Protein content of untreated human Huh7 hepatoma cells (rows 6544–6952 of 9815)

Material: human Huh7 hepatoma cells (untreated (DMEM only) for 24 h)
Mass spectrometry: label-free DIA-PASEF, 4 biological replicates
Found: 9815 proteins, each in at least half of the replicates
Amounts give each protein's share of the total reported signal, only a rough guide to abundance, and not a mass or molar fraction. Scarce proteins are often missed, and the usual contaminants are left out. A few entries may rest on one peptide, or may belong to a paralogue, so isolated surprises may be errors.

ITPK1 (Inositol-tetrakisphosphate 1-kinase): 13 ppm; GPRC5A (Retinoic acid-induced protein 3): 13 ppm; WDR35 (WD repeat-containing protein 35): 13 ppm; CXorf38 (Uncharacterized protein CXorf38): 13 ppm; PSMC3IP (Homologous-pairing protein 2 homolog): 13 ppm; SMCR8 (Guanine nucleotide exchange protein SMCR8): 13 ppm; USP18 (Ubl carboxyl-terminal hydrolase 18): 13 ppm; LRRC28 (Leucine-rich repeat-containing protein 28): 13 ppm; ZDHHC20 (Palmitoyltransferase ZDHHC20): 13 ppm; PCDHB5 (Protocadherin beta-5): 13 ppm; AP4B1 (AP-4 complex subunit beta-1): 13 ppm; CDC42SE2 (CDC42 small effector protein 2): 13 ppm; KMT5B (Histone-lysine N-methyltransferase KMT5B): 13 ppm; PTPRM (Receptor-type tyrosine-protein phosphatase mu): 13 ppm; PRKAR1B (cAMP-dependent protein kinase type I-beta regulatory subunit): 13 ppm; TUFT1 (Tuftelin): 13 ppm; NR2C1 (Nuclear receptor subfamily 2 group C member 1): 13 ppm; TMEM70 (Transmembrane protein 70, mitochondrial): 13 ppm; KMT2C (Histone-lysine N-methyltransferase 2C): 13 ppm; PLSCR3 (Phospholipid scramblase 3): 13 ppm; KIFAP3 (Kinesin-associated protein 3): 13 ppm; RABEP2 (Rab GTPase-binding effector protein 2): 13 ppm; ZNRF1 (E3 ubiquitin-protein ligase ZNRF1): 13 ppm; SIGMAR1 (Sigma non-opioid intracellular receptor 1): 13 ppm; DTNBP1 (Dysbindin): 13 ppm; SETD2 (Histone-lysine N-methyltransferase SETD2): 13 ppm; PDZD8 (PDZ domain-containing protein 8): 13 ppm; VLDLR (Very low-density lipoprotein receptor): 13 ppm.
NF2 (Merlin): 13 ppm; ZNF277 (Zinc finger protein 277): 13 ppm; MTHFSD (Methenyltetrahydrofolate synthase domain-containing protein): 13 ppm; CFAP251 (Cilia- and flagella-associated protein 251): 13 ppm; LARP6 (La-related protein 6): 13 ppm; RAB30 (Ras-related protein Rab-30): 13 ppm; FBXL6 (F-box/LRR-repeat protein 6): 13 ppm; STK25 (Serine/threonine-protein kinase 25): 13 ppm; PHLDA2 (Pleckstrin homology-like domain family A member 2): 13 ppm; DTX3L (E3 ubiquitin-protein ligase DTX3L): 13 ppm; RXRA (Retinoic acid receptor RXR-alpha): 13 ppm; FAM32A (Protein FAM32A): 13 ppm; RCAN1 (Calcipressin-1): 13 ppm; CASKIN2 (Caskin-2): 13 ppm; SUSD6 (Sushi domain-containing protein 6): 13 ppm; PCMTD2 (Protein-L-isoaspartate O-methyltransferase domain-containing protein 2): 13 ppm; NOL3 (Nucleolar protein 3): 13 ppm; CNOT6 (CCR4-NOT transcription complex subunit 6): 13 ppm; CENPB (Major centromere autoantigen B): 13 ppm; GAB2 (GRB2-associated-binding protein 2): 13 ppm; FBXL12 (F-box/LRR-repeat protein 12): 13 ppm; KIF24 (Kinesin-like protein KIF24): 13 ppm; PJA2 (E3 ubiquitin-protein ligase Praja-2): 13 ppm; NFX1 (Transcriptional repressor NF-X1): 13 ppm; EPB41L4B (Band 4.1-like protein 4B): 13 ppm; KALRN (Kalirin): 13 ppm; BCL2L11 (Bcl-2-like protein 11): 13 ppm; ITGAE (Integrin alpha-E): 13 ppm.
RUSF1 (RUS family member 1): 13 ppm; RWDD2B (RWD domain-containing protein 2B): 13 ppm; PIGN (GPI ethanolamine phosphate transferase 1): 13 ppm; CRTC1 (CREB-regulated transcription coactivator 1): 13 ppm; ZHX3 (Zinc fingers and homeoboxes protein 3): 13 ppm; CARD10 (Caspase recruitment domain-containing protein 10): 13 ppm; SLC30A6 (Zinc transporter 6): 13 ppm; INO80C (INO80 complex subunit C): 13 ppm; PFKFB2 (6-phosphofructo-2-kinase/fructose-2,6-bisphosphatase 2): 13 ppm; STK38 (Serine/threonine-protein kinase 38): 13 ppm; FANCB (Fanconi anemia group B protein): 13 ppm; DIXDC1 (Dixin): 13 ppm; RLF (Zinc finger protein Rlf): 13 ppm; C1GALT1C1 (C1GALT1-specific chaperone 1): 13 ppm; WEE1 (Wee1-like protein kinase): 13 ppm; LLGL2 (LLGL scribble cell polarity complex component 2): 13 ppm; ZDHHC3 (Palmitoyltransferase ZDHHC3): 13 ppm; CBFA2T2 (Protein CBFA2T2): 13 ppm; CD302 (CD302 antigen): 13 ppm; TAF1D (TATA box-binding protein-associated factor RNA polymerase I subunit D): 13 ppm; BACH1 (Transcription regulator protein BACH1): 13 ppm; ANKRD13A (Ankyrin repeat domain-containing protein 13A): 13 ppm; BOLA1 (BolA-like protein 1): 13 ppm; ELP2 (Elongator complex protein 2): 13 ppm; ATXN1 (Ataxin-1): 13 ppm; CYBC1 (Cytochrome b-245 chaperone 1): 13 ppm; SLC38A9 (Neutral amino acid transporter 9): 13 ppm; TNFRSF11B (Tumor necrosis factor receptor superfamily member 11B): 13 ppm.
SMPDL3B (Acid sphingomyelinase-like phosphodiesterase 3b): 13 ppm; FGD6 (FYVE, RhoGEF and PH domain-containing protein 6): 13 ppm; NUMBL (Numb-like protein): 13 ppm; TMEM131L (Transmembrane protein 131-like): 13 ppm; SLC9A6 (Sodium/hydrogen exchanger 6): 13 ppm; ZNF280C (Zinc finger protein 280C): 13 ppm; PORCN (Protein-serine O-palmitoleoyltransferase porcupine): 13 ppm; ADAM15 (Disintegrin and metalloproteinase domain-containing protein 15): 13 ppm; PLEKHA2 (Pleckstrin homology domain-containing family A member 2): 13 ppm; BHMT (Betaine--homocysteine S-methyltransferase 1): 13 ppm; HMGXB4 (HMG domain-containing protein 4): 13 ppm; SORBS2 (Sorbin and SH3 domain-containing protein 2): 13 ppm; TSPAN4 (Tetraspanin-4): 13 ppm; TM7SF3 (Transmembrane 7 superfamily member 3): 13 ppm; PHLDA1 (Pleckstrin homology-like domain family A member 1): 13 ppm; RBL1 (Retinoblastoma-like protein 1): 13 ppm; SNX14 (Sorting nexin-14): 13 ppm; DDC (Aromatic-L-amino-acid decarboxylase): 13 ppm; SYVN1 (E3 ubiquitin-protein ligase synoviolin): 13 ppm; FANCL (E3 ubiquitin-protein ligase FANCL): 13 ppm; MCM8 (DNA helicase MCM8): 13 ppm; WDR73 (Integrator complex assembly factor WDR73): 13 ppm; MED18 (Mediator of RNA polymerase II transcription subunit 18): 13 ppm; MYO18B (Unconventional myosin-XVIIIb): 13 ppm; C6orf89 (Bombesin receptor-activated protein C6orf89): 13 ppm; GSTZ1 (Maleylacetoacetate isomerase): 13 ppm; KCTD3 (BTB/POZ domain-containing protein KCTD3): 13 ppm; XBP1 (X-box-binding protein 1): 13 ppm.
SUV39H1 (Histone-lysine N-methyltransferase SUV39H1): 13 ppm; UQCC6 (Ubiquinol-cytochrome c reductase complex assembly factor 6): 13 ppm; SZRD1 (SUZ RNA-binding domain-containing): 13 ppm; SLC2A3/SLC2A14 (Solute carrier family 2, facilitated glucose transporter member 3): 13 ppm; EPM2AIP1 (EPM2A-interacting protein 1): 13 ppm; DHDDS (Dehydrodolichyl diphosphate synthase complex subunit DHDDS): 13 ppm; KBTBD2 (Kelch repeat and BTB domain-containing protein 2): 13 ppm; MRPL52 (Large ribosomal subunit protein mL52): 13 ppm; STK11 (Serine/threonine-protein kinase STK11): 13 ppm; ARL2 (ADP-ribosylation factor-like protein 2): 13 ppm; NAA80 (N-alpha-acetyltransferase 80): 12 ppm; MRS2 (Magnesium transporter MRS2 homolog, mitochondrial): 12 ppm; C19orf47 (Uncharacterized protein C19orf47): 12 ppm; SMUG1 (Single-strand selective monofunctional uracil DNA glycosylase): 12 ppm; WASHC2A (WASH complex subunit 2A): 12 ppm; SIPA1 (Signal-induced proliferation-associated protein 1): 12 ppm; SKA2 (Spindle and kinetochore-associated protein 2): 12 ppm; TWSG1 (Twisted gastrulation protein homolog 1): 12 ppm; MFHAS1 (Malignant fibrous histiocytoma-amplified sequence 1): 12 ppm; ZNF749 (Zinc finger protein 749): 12 ppm; ZNRF2 (E3 ubiquitin-protein ligase ZNRF2): 12 ppm; RILP (Rab-interacting lysosomal protein): 12 ppm; ASAP3 (Arf-GAP with SH3 domain, ANK repeat and PH domain-containing protein 3): 12 ppm; TTF2 (Transcription termination factor 2): 12 ppm; CLSTN1 (Calsyntenin-1): 12 ppm; CDK13 (Cyclin-dependent kinase 13): 12 ppm; RIGI (Antiviral innate immune response receptor RIG-I): 12 ppm; WIPI1 (WD repeat domain phosphoinositide-interacting protein 1): 12 ppm.
PFKFB3 (6-phosphofructo-2-kinase/fructose-2,6-bisphosphatase 3): 12 ppm; SNX15 (Sorting nexin-15): 12 ppm; CYP2S1 (Cytochrome P450 2S1): 12 ppm; MICOS10 (MICOS complex subunit MIC10): 12 ppm; IFT43 (Intraflagellar transport protein 43 homolog): 12 ppm; SAMD1 (Sterile alpha motif domain-containing protein 1): 12 ppm; HAUS7 (HAUS augmin-like complex subunit 7): 12 ppm; ANKRD12 (Ankyrin repeat domain-containing protein 12): 12 ppm; TMEM181 (Transmembrane protein 181): 12 ppm; INPP5F (Phosphatidylinositide phosphatase SAC2): 12 ppm; ERVMER34-1 (Endogenous retroviral envelope protein HEMO): 12 ppm; ATXN3 (Ataxin-3): 12 ppm; NSMCE2 (E3 SUMO-protein ligase NSE2): 12 ppm; TIPIN (TIMELESS-interacting protein): 12 ppm; GLIPR1 (Glioma pathogenesis-related protein 1): 12 ppm; RAB2B (Ras-related protein Rab-2B): 12 ppm; PINX1 (PIN2/TERF1-interacting telomerase inhibitor 1): 12 ppm; TRIO (Triple functional domain protein): 12 ppm; BCL3 (B-cell lymphoma 3 protein): 12 ppm; SSBP3 (Single-stranded DNA-binding protein 3): 12 ppm; FAM171A1 (Protein FAM171A1): 12 ppm; HDAC4 (Histone deacetylase 4): 12 ppm; NBEAL2 (Neurobeachin-like protein 2): 12 ppm; EMSY (BRCA2-interacting transcriptional repressor EMSY): 12 ppm; CIR1 (Corepressor interacting with RBPJ 1): 12 ppm; MT-ND1 (NADH-ubiquinone oxidoreductase chain 1): 12 ppm; MAST3 (Microtubule-associated serine/threonine-protein kinase 3): 12 ppm; TSPY2/TSPY3/TSPY4/… (Testis-specific Y-encoded protein 2): 12 ppm.
RIN2 (Ras and Rab interactor 2): 12 ppm; PIBF1 (Progesterone-induced-blocking factor 1): 12 ppm; ADCK1 (AarF domain-containing protein kinase 1): 12 ppm; SH3RF1 (E3 ubiquitin-protein ligase SH3RF1): 12 ppm; HPSE (Heparanase): 12 ppm; EZH2 (Histone-lysine N-methyltransferase EZH2): 12 ppm; ORAI1 (Calcium release-activated calcium channel protein 1): 12 ppm; RPAP2 (Putative RNA polymerase II subunit B1 CTD phosphatase RPAP2): 12 ppm; IRAK1 (Interleukin-1 receptor-associated kinase 1): 12 ppm; RXYLT1 (Ribitol-5-phosphate xylosyltransferase 1): 12 ppm; SLC44A2 (Choline transporter-like protein 2): 12 ppm; CRYZL1 (Quinone oxidoreductase-like protein 1): 12 ppm; ATF7 (Cyclic AMP-dependent transcription factor ATF-7): 12 ppm; LTBR (Tumor necrosis factor receptor superfamily member 3): 12 ppm; AMN (Protein amnionless): 12 ppm; SPICE1 (Spindle and centriole-associated protein 1): 12 ppm; MACROD1 (ADP-ribose glycohydrolase MACROD1): 12 ppm; HOOK2 (Protein Hook homolog 2): 12 ppm; COX16 (Cytochrome c oxidase assembly protein COX16 homolog, mitochondrial): 12 ppm; TAF1C (TATA box-binding protein-associated factor RNA polymerase I subunit C): 12 ppm; CAMK2G (Calcium/calmodulin-dependent protein kinase type II subunit gamma): 12 ppm; ELOVL7 (Very long chain fatty acid elongase 7): 12 ppm; ARK2N (Protein ARK2N): 12 ppm; BRIP1 (Fanconi anemia group J protein): 12 ppm; EAF1 (ELL-associated factor 1): 12 ppm; CTNNBIP1 (Beta-catenin-interacting protein 1): 12 ppm; GOLT1B (Vesicle transport protein GOT1B): 12 ppm; MOCS1 (Molybdenum cofactor biosynthesis protein 1): 12 ppm.
APH1B (Gamma-secretase subunit APH-1B): 12 ppm; MSL3 (MSL complex subunit 3): 12 ppm; SNRNP35 (U11/U12 small nuclear ribonucleoprotein 35 kDa protein): 12 ppm; CNOT6L (CCR4-NOT transcription complex subunit 6-like): 12 ppm; RBKS (Ribokinase): 12 ppm; RNF146 (E3 ubiquitin-protein ligase RNF146): 12 ppm; NUFIP1 (FMR1-interacting protein NUFIP1): 12 ppm; TUBG2 (Tubulin gamma-2 chain): 12 ppm; COL3A1 (Collagen alpha-1(III) chain): 12 ppm; SLC37A4 (Glucose-6-phosphate exchanger SLC37A4): 12 ppm; WDR62 (WD repeat-containing protein 62): 12 ppm; CDC26 (Anaphase-promoting complex subunit CDC26): 12 ppm; OIP5 (Protein Mis18-beta): 12 ppm; SYS1 (Protein SYS1 homolog): 12 ppm; PNMA1 (Paraneoplastic antigen Ma1): 12 ppm; DONSON (Protein downstream neighbor of Son): 12 ppm; BTG1 (Protein BTG1): 12 ppm; CPE (Carboxypeptidase E): 12 ppm; PNPLA2 (Patatin-like phospholipase domain-containing protein 2): 12 ppm; MASP3 (Masp3 alias Masp1-003 ENST00000296280.10): 12 ppm; TAF5L (TAF5-like RNA polymerase II p300/CBP-associated factor-associated factor 65 kDa subunit 5L): 12 ppm; ALKBH6 (Probable RNA/DNA demethylase ALKBH6): 12 ppm; OCC1 (Overexpressed in colon carcinoma 1 protein): 12 ppm; B3GALNT2 (UDP-GalNAc:beta-1,3-N-acetylgalactosaminyltransferase 2): 12 ppm; IGFBP2 (Insulin-like growth factor-binding protein 2): 12 ppm; NTHL1 (Endonuclease III-like protein 1): 12 ppm; CDK17 (Cyclin-dependent kinase 17): 12 ppm; FUT8 (Alpha-(1,6)-fucosyltransferase): 12 ppm.
SNX24 (Sorting nexin-24): 12 ppm; SLC22A3 (Solute carrier family 22 member 3): 12 ppm; GPATCH11 (G patch domain-containing protein 11): 12 ppm; ASB6 (Ankyrin repeat and SOCS box protein 6): 12 ppm; QRICH2 (Glutamine-rich protein 2): 12 ppm; AKTIP (AKT-interacting protein): 12 ppm; DCAF11 (DDB1- and CUL4-associated factor 11): 12 ppm; G2E3 (G2/M phase-specific E3 ubiquitin-protein ligase): 12 ppm; TMEM37 (Voltage-dependent calcium channel gamma-like subunit): 12 ppm; PCGF1 (Polycomb group RING finger protein 1): 12 ppm; PEX16 (Peroxisomal membrane protein PEX16): 12 ppm; TMEM9 (Proton-transporting V-type ATPase complex assembly regulator TMEM9): 12 ppm; ZNF709 (Zinc finger protein 709): 12 ppm; CHST14 (Carbohydrate sulfotransferase 14): 12 ppm; GZF1 (GDNF-inducible zinc finger protein 1): 12 ppm; FMNL2 (Formin-like protein 2): 12 ppm; MCUR1 (Mitochondrial calcium uniporter regulator 1): 12 ppm; ATAD3C (ATPase family AAA domain-containing protein 3C): 12 ppm; SERPINA10 (Protein Z-dependent protease inhibitor): 12 ppm; RASSF7 (Ras association domain-containing protein 7): 12 ppm; SLC39A3 (Zinc transporter ZIP3): 12 ppm; LCOR (Ligand-dependent corepressor): 12 ppm; STARD3 (StAR-related lipid transfer protein 3): 12 ppm; MYO5B (Unconventional myosin-Vb): 12 ppm; CD99L2 (CD99 antigen-like protein 2): 12 ppm; SLC35F5 (Solute carrier family 35 member F5): 12 ppm; TOP3B (DNA topoisomerase 3-beta-1): 12 ppm; PIAS1 (E3 SUMO-protein ligase PIAS1): 12 ppm.
VARS2 (Valine--tRNA ligase, mitochondrial): 12 ppm; MPC1 (Mitochondrial pyruvate carrier 1): 12 ppm; FBXO3 (F-box only protein 3): 12 ppm; TRUB2 (Pseudouridylate synthase TRUB2, mitochondrial): 12 ppm; MTMR3 (Phosphatidylinositol-3,5-bisphosphate 3-phosphatase MTMR3): 12 ppm; ZER1 (Protein zer-1 homolog): 12 ppm; ARB2A (Cotranscriptional regulator ARB2A): 12 ppm; CFAP410 (Cilia- and flagella-associated protein 410): 12 ppm; PDLIM2 (PDZ and LIM domain protein 2): 12 ppm; CLK1 (Dual specificity protein kinase CLK1): 12 ppm; PSRC1 (Proline/serine-rich coiled-coil protein 1): 12 ppm; SUGCT (Succinyl-CoA:glutarate CoA-transferase): 12 ppm; GDE1 (Glycerophosphodiester phosphodiesterase 1): 12 ppm; FIRRM (FIGNL1-interacting regulator of recombination and mitosis): 12 ppm; ITPRID2 (Protein ITPRID2): 12 ppm; SH3PXD2A (SH3 and PX domain-containing protein 2A): 12 ppm; DOK1 (Docking protein 1): 12 ppm; PNPO (Pyridoxine-5'-phosphate oxidase): 12 ppm; TBCK (TBC domain-containing protein kinase-like protein): 12 ppm; SLC7A11 (Cystine/glutamate transporter): 12 ppm; PARP12 (Protein mono-ADP-ribosyltransferase PARP12): 12 ppm; IQCB1 (IQ calmodulin-binding motif-containing protein 1): 12 ppm; ANKRD11 (Ankyrin repeat domain-containing protein 11): 12 ppm; AMMECR1 (Nuclear protein AMMECR1): 12 ppm; TMUB2 (Transmembrane and ubiquitin-like domain-containing protein 2): 12 ppm; RAC2 (Ras-related C3 botulinum toxin substrate 2): 12 ppm; CEP131 (Centrosomal protein of 131 kDa): 12 ppm; PKP3 (Plakophilin-3): 12 ppm.
FBXO6 (F-box only protein 6): 12 ppm; PODXL (Podocalyxin): 12 ppm; FCHO2 (F-BAR domain only protein 2): 12 ppm; RAB3IL1 (Guanine nucleotide exchange factor for Rab-3A): 12 ppm; GNPDA2 (Glucosamine-6-phosphate deaminase 2): 12 ppm; ZNF268 (Zinc finger protein 268): 12 ppm; CYGB (Cytoglobin): 12 ppm; CTHRC1 (Collagen triple helix repeat-containing protein 1): 12 ppm; DYSF (Dysferlin): 12 ppm; FBXO44 (F-box only protein 44): 12 ppm; RECQL4 (ATP-dependent DNA helicase Q4): 12 ppm; APBA3 (Amyloid-beta A4 precursor protein-binding family A member 3): 12 ppm; COQ3 (Ubiquinone biosynthesis O-methyltransferase, mitochondrial): 12 ppm; DENND5B (DENN domain-containing protein 5B): 12 ppm; TMEM230 (Transmembrane protein 230): 12 ppm; DGKQ (Diacylglycerol kinase theta): 12 ppm; TBC1D2B (TBC1 domain family member 2B): 12 ppm; SSR2 (Translocon-associated protein subunit beta): 12 ppm; ZNF524 (Zinc finger protein 524): 12 ppm; CCDC167 (Coiled-coil domain-containing protein 167): 12 ppm; ZNF669 (Zinc finger protein 669): 12 ppm; PAN2 (PAN2-PAN3 deadenylation complex catalytic subunit PAN2): 12 ppm; GGTLC1 (Glutathione hydrolase light chain 1): 12 ppm; BBS1 (BBSome complex member BBS1): 12 ppm; MMP24OS (Protein MMP24OS): 12 ppm; HILPDA (Hypoxia-inducible lipid droplet-associated protein): 12 ppm; IGSF22 (Immunoglobulin superfamily member 22): 12 ppm; SESN1 (Sestrin-1): 12 ppm.
GGT1 (Glutathione hydrolase 1 proenzyme): 12 ppm; ATP8B2 (Phospholipid-transporting ATPase ID): 12 ppm; CREM (cAMP-responsive element modulator): 12 ppm; UGT2B4 (UDP-glucuronosyltransferase 2B4): 12 ppm; DBNDD1 (Dysbindin domain-containing protein 1): 12 ppm; STIL (SCL-interrupting locus protein): 12 ppm; OAS3 (2'-5'-oligoadenylate synthase 3): 12 ppm; MBTPS1 (Membrane-bound transcription factor site-1 protease): 12 ppm; SEL1L3 (Protein sel-1 homolog 3): 12 ppm; MPPE1 (Metallophosphoesterase 1): 12 ppm; USP40 (Ubiquitin carboxyl-terminal hydrolase 40): 12 ppm; FAAP100 (Fanconi anemia core complex-associated protein 100): 12 ppm; DACT2 (Dapper homolog 2): 12 ppm; DERL2 (Derlin-2): 12 ppm; TMEM243 (Transmembrane protein 243): 12 ppm; WIPI2 (WD repeat domain phosphoinositide-interacting protein 2): 12 ppm; SMIM10L1 (Small integral membrane protein 10-like protein 1): 12 ppm; CHKB (Choline/ethanolamine kinase): 12 ppm; ARHGAP21 (Rho GTPase-activating protein 21): 12 ppm; SULT1A1 (Sulfotransferase 1A1): 12 ppm; TMCO3 (Transmembrane and coiled-coil domain-containing protein 3): 12 ppm; ASB3 (Ankyrin repeat and SOCS box protein 3): 12 ppm; SUPT3H (Transcription initiation protein SPT3 homolog): 12 ppm; RBMXL1 (RNA binding motif protein, X-linked-like-1): 11 ppm; ERO1B (ERO1-like protein beta): 11 ppm; FOXO1 (Forkhead box protein O1): 11 ppm; NEK3 (Serine/threonine-protein kinase Nek3): 11 ppm; CFB (Complement factor B): 11 ppm.
PARVB (Beta-parvin): 11 ppm; FIGN (Fidgetin): 11 ppm; PHRF1 (PHD and RING finger domain-containing protein 1): 11 ppm; TPRA1 (Transmembrane protein adipocyte-associated 1): 11 ppm; KIF7 (Kinesin-like protein KIF7): 11 ppm; SCRN2 (Secernin-2): 11 ppm; DEF6 (Differentially expressed in FDCP 6 homolog): 11 ppm; KANSL1 (KAT8 regulatory NSL complex subunit 1): 11 ppm; ABCC4 (ATP-binding cassette sub-family C member 4): 11 ppm; RNASEH1 (Ribonuclease H1): 11 ppm; TGFB1 (Transforming growth factor beta-1 proprotein): 11 ppm; ULK3 (Serine/threonine-protein kinase ULK3): 11 ppm; RHBDD1 (Rhomboid-related protein 4): 11 ppm; RYBP (RING1 and YY1-binding protein): 11 ppm; ATF6B (Cyclic AMP-dependent transcription factor ATF-6 beta): 11 ppm; ARL8A (ADP-ribosylation factor-like protein 8A): 11 ppm; DENND6A (Protein DENND6A): 11 ppm; CTDSPL (CTD small phosphatase-like protein): 11 ppm; MTM1 (Myotubularin): 11 ppm; SMPD1 (Sphingomyelin phosphodiesterase): 11 ppm; ADCY6 (Adenylate cyclase type 6): 11 ppm; NAT1 (Arylamine N-acetyltransferase 1): 11 ppm; COL14A1 (Collagen alpha-1(XIV) chain): 11 ppm; SLC25A42 (Mitochondrial coenzyme A transporter SLC25A42): 11 ppm; ZBTB5 (Zinc finger and BTB domain-containing protein 5): 11 ppm; PLXND1 (Plexin-D1): 11 ppm; TRAPPC13 (Trafficking protein particle complex subunit 13): 11 ppm; AADAT (Kynurenine/alpha-aminoadipate aminotransferase, mitochondrial): 11 ppm.
TMEM59 (Transmembrane protein 59): 11 ppm; PANK3 (Pantothenate kinase 3): 11 ppm; SPMIP4 (Sperm-associated microtubule inner protein 4): 11 ppm; CLYBL (Citramalyl-CoA lyase, mitochondrial): 11 ppm; SMO (Protein smoothened): 11 ppm; ITPRIPL2 (Inositol 1,4,5-trisphosphate receptor-interacting protein-like 2): 11 ppm; EHD3 (EH domain-containing protein 3): 11 ppm; NME7 (Nucleoside diphosphate kinase homolog 7): 11 ppm; OIT3 (Oncoprotein-induced transcript 3 protein): 11 ppm; GPS2 (G protein pathway suppressor 2): 11 ppm; NUS1 (Dehydrodolichyl diphosphate synthase complex subunit NUS1): 11 ppm; SDHAF1 (Succinate dehydrogenase assembly factor 1, mitochondrial): 11 ppm; HDAC5 (Histone deacetylase 5): 11 ppm; KDM4C (Lysine-specific demethylase 4C): 11 ppm; KRIT1 (Krev interaction trapped protein 1): 11 ppm; MARVELD2 (MARVEL domain-containing protein 2): 11 ppm; TRMT13 (tRNA:m(4)X modification enzyme TRM13 homolog): 11 ppm; MUS81 (Structure-specific endonuclease subunit MUS81): 11 ppm; ESPN (Espin): 11 ppm; AKT2 (RAC-beta serine/threonine-protein kinase): 11 ppm; KAT14 (Cysteine-rich protein 2-binding protein): 11 ppm; ARL13B (ADP-ribosylation factor-like protein 13B): 11 ppm; GPATCH2L (G patch domain-containing protein 2-like): 11 ppm; ACOT2 (Acyl-coenzyme A thioesterase 2, mitochondrial): 11 ppm; PTPN3 (Tyrosine-protein phosphatase non-receptor type 3): 11 ppm; ANAPC16 (Anaphase-promoting complex subunit 16): 11 ppm; GPALPP1 (GPALPP motifs-containing protein 1): 11 ppm; SUFU (Suppressor of fused homolog): 11 ppm.
CASP9 (Caspase-9): 11 ppm; FBXO21 (F-box only protein 21): 11 ppm; IL13RA1 (Interleukin-13 receptor subunit alpha-1): 11 ppm; AKAP11 (A-kinase anchor protein 11): 11 ppm; POLR3H (DNA-directed RNA polymerase III subunit RPC8): 11 ppm; LATS1 (Serine/threonine-protein kinase LATS1): 11 ppm; PDE4D (3',5'-cyclic-AMP phosphodiesterase 4D): 11 ppm; CMPK2 (UMP-CMP kinase 2, mitochondrial): 11 ppm; AP4S1 (AP-4 complex subunit sigma-1): 11 ppm; PLEKHA3 (Pleckstrin homology domain-containing family A member 3): 11 ppm; MRTFA (Myocardin-related transcription factor A): 11 ppm; RALGPS2 (Ras-specific guanine nucleotide-releasing factor RalGPS2): 11 ppm; SH3BP1 (SH3 domain-binding protein 1): 11 ppm; OARD1 (ADP-ribose glycohydrolase OARD1): 11 ppm; MMACHC (Cyanocobalamin reductase / alkylcobalamin dealkylase): 11 ppm; SOAT2 (Sterol O-acyltransferase 2): 11 ppm; ABHD4 ((Lyso)-N-acylphosphatidylethanolamine lipase): 11 ppm.